**Cricetulus griseus protein deglycase (Park7)**

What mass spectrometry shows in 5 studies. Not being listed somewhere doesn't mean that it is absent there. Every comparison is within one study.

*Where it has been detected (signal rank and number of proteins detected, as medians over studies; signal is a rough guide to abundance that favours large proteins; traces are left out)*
  CHO-K1 cells — #88 of 3700 (4 studies, 57 to 360)
  CHO-K1GS cells — #770 of 4700 (1 study)

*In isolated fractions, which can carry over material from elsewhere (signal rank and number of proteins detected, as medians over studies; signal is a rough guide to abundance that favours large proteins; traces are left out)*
  CHO cells, culture medium — #93 of 1400 (1 study)

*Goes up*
  non-antibody-producing CHO-K1GS cells grown in shake-flask culture | stationary phase (168 h) vs exponential growth phase (96 h) | 1.6× (n=4)

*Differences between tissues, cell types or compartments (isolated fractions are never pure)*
  Cricetulus griseus CHO-K1 cells | small extracellular vesicles vs microvesicles, logarithmic phase | 3.6× lower (n=2)